LOC100285056 (Peroxidase) in Zea mays

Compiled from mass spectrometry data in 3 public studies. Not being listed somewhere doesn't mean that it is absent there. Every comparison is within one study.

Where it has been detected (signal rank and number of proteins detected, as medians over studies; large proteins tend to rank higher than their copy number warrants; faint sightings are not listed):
root [rank 560 of 2200 (1 study)]

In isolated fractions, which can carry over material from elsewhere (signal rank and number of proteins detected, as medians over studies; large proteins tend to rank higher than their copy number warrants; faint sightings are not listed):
root apoplast, apoplastic fluid [rank 170 of 1200 (1 study)]

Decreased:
low nitrogen (10% N) vs high nitrogen (100% N), in roots of popcorn inbred line L80 (low nitrogen use efficiency) at V6 stage: 4.1× (n=3)